## CDC19 Pyruvate kinase 1 in Saccharomyces cerevisiae

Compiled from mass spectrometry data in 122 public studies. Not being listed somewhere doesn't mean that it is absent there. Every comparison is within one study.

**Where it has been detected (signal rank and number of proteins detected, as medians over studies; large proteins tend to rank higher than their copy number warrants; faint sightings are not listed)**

• cultured cells; no. 6 of 2700 (98 studies, middle half 4 to 11)
• colonies; no. 11 of 2500 (1 study)
• meiotic cells; no. 12 of 2600 (1 study)
• yeast bread (Triticum aestivum with Saccharomyces cerevisiae); no. 39 of 1400 (1 study)

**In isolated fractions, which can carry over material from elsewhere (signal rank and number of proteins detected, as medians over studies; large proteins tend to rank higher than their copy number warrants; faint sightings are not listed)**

• cultured cells, soluble fraction; no. 4 of 2200 (4 studies, 2 to 6)
• cultured cells, cytosol; no. 5 of 2600 (1 study)
• cultured cells, insoluble fraction; no. 6 of 3000 (2 studies, 5 to 6)
• cultured cells, polysome fraction F2 (disomes); no. 6 of 920 (1 study)
• cultured cells, monosome fraction F1; no. 7 of 1000 (1 study)
• cultured cells, 6,000 g pellet; no. 15 of 4000 (1 study)
• cultured cells, 3,000 g pellet; no. 15 of 3900 (1 study)
• cultured cells, 12,000 g pellet; no. 16 of 3600 (1 study)
• cultured cells, 1,000 g pellet; no. 18 of 3900 (1 study)
• cultured cells, ribosomes; no. 23 of 1900 (1 study)
• cultured cells, polysome fraction F3; no. 16 of 840 (1 study)
• cultured cells, polysome fraction F4; no. 17 of 810 (1 study)
• cultured cells, heavy polysome fraction F5; no. 16 of 680 (1 study)
• cultured cells, nucleus; no. 36 of 3400 (2 studies, 12 to 60)
• cultured cells, chromatin; no. 43 of 4300 (2 studies, 15 to 71)
• cultured cells, vacuoles; no. 36 of 1600 (4 studies, 25 to 87)
• cultured cells, 24,000 g pellet; no. 64 of 3400 (1 study)
• cultured cells, pellet fraction (high molecular weight complexes); no. 51 of 830 (1 study)
• cultured cells, 78,000 g pellet; no. 120 of 2800 (1 study)
• cultured cells, mitochondria; no. 160 of 2700 (6 studies, 12 to 360)
• cultured cells, vacuolar membrane; no. 200 of 2600 (1 study)

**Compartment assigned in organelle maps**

• cytosol; yeast cells

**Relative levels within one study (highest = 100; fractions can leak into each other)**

• fractions of cultured cells: whole 100, crude membranes 18, ER membranes, Rtn1 immunoisolation 12, carbonate-washed membranes 12
• fractions of cultured cells: 100 kDa filter retentate 100, 50 kDa filter retentate 31, 30 kDa filter retentate 3
• fractions of cultured cells: cytosol 100, 3,000 g pellet 29, 1,000 g pellet 26, 12,000 g pellet 23, down to 78,000 g pellet 10

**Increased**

• soluble fraction of Saccharomyces cerevisiae cultures; 46 °C for 30 min vs 25 °C: 1.6× (n=3)
• Saccharomyces cerevisiae chemostat cultures at dilution rate 0.2 per hour; nitrogen limitation (C/N 30) vs carbon limitation: 2.3× (n=2)
• Saccharomyces cerevisiae chemostat cultures at dilution rate 0.2 per hour; nitrogen limitation (C/N 50) vs carbon limitation: 4.2× (n=2)
• Saccharomyces cerevisiae chemostat cultures at dilution rate 0.2 per hour; nitrogen limitation (C/N 115) vs carbon limitation: 5.2× (n=2)
• Saccharomyces cerevisiae cells; 42 °C for 60 min vs 25 °C, Hsf1-depleted Msn2/4-deleted cells: 1.7× (n=3)
• Saccharomyces cerevisiae cells; 37 °C for 60 min vs 25 °C, Hsf1-depleted Msn2/4-deleted cells: 1.8× (n=3)
• Saccharomyces cerevisiae cells; Hsf1 depletion with Msn2/Msn4 deletion vs wild type, at 37 °C for 60 min: 2.5× (n=3)
• Saccharomyces cerevisiae anchor-away strain cells; 42 °C for 30 min vs 25 °C, Hsf1-depleted Msn2/4-deleted cells: 1.7× (n=3)
• clarified lysate of Saccharomyces cerevisiae BY4742 cells from log-phase culture; desiccated and rehydrated soluble fraction vs total lysate: 1.6× (n=3)
• haploid Saccharomyces cerevisiae cells grown in SCD medium; prior heat shock vs no heat shock, 1 h glucose starvation: 1.7× (n=4)
• mitochondria isolated from Saccharomyces cerevisiae YPH499 cells; 37 °C vs 23 °C in wild type: 1.8× (n=4)

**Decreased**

• Saccharomyces cerevisiae cells; stationary phase vs logarithmic phase, both in YPD medium: 2.2× (n=2)
• sucrose gradient fractions of formaldehyde-crosslinked cytoplasmic extracts from Saccharomyces cerevisiae BY4741 cells; 10 mM 3-AT (15 min) vs untreated, monosome fraction: 1.5× (n=4)
• Saccharomyces cerevisiae cells; ethanol vs glucose as carbon source, wild type: 2× (n=4)
• whole cells of Saccharomyces cerevisiae strain BY4741; oleate vs glucose as carbon source: 1.8× (n=4)

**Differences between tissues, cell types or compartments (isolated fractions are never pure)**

• high-speed sedimentation fractions of cross-linked lysate of Saccharomyces cerevisiae cells expressing Myc-tagged Tpk3; pellet vs supernatant fraction, unstressed: 4.4× lower (n=3)
• Saccharomyces cerevisiae cells expressing Elo3 bait grown in SCD complete medium; Elo3-isolated ER membranes vs whole cell lysate: 6.5× lower (n=3)
• Saccharomyces cerevisiae cells expressing Rtn1 bait grown in SCD complete medium; Rtn1-isolated ER membranes vs whole cell lysate: 5.2× lower (n=3)

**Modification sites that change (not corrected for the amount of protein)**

• S22 phosphorylation (P00549): Saccharomyces cerevisiae cells grown in SD medium; 8 days of starvation vs exponential growth, both untreated: quantified only in day 8 untreated (n=3)
• S22 phosphorylation (P00549): Saccharomyces cerevisiae cells grown in SD medium; heat shock vs exponential growth, both untreated: quantified only in heat shock untreated (n=3)
• S22 phosphorylation (P00549): Saccharomyces cerevisiae BY4741 cells; starvation vs exponential growth: 11× higher (n=2)
• S404 phosphorylation (P00549): Saccharomyces cerevisiae wild-type cells grown in synthetic dextrose complete medium; nitrogen starvation vs exponential growth, wild type: 4.2× lower (n=6)
• S70 phosphorylation (P00549): Saccharomyces cerevisiae cells grown in SD medium; 8 days of starvation vs exponential growth, both untreated: quantified only in day 8 untreated (n=3)
• S9 phosphorylation (P00549): Saccharomyces cerevisiae cells grown in SD medium; 8 days of starvation vs exponential growth, both untreated: 15× higher (n=3)
• S9 phosphorylation (P00549): Saccharomyces cerevisiae BY4741 cells; starvation vs exponential growth: 2.7× higher (n=2)
• T184 phosphorylation (P00549): Saccharomyces cerevisiae cells grown in SD medium; 8 days of starvation vs exponential growth, both untreated: quantified only in day 8 untreated (n=3)